ACSBG1 (Long-chain-fatty-acid--CoA ligase ACSBG1) in Sus scrofa

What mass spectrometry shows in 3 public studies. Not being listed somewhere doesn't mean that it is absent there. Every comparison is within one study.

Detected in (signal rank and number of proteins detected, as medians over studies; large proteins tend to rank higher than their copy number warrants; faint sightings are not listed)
- caudate nucleus  rank 1200 of 5100 (1 study)
- cerebral cortex  rank 1200 of 4600 (1 study)
- granulosa cells  rank 1600 of 3700 (2 studies, 1100 to 2100)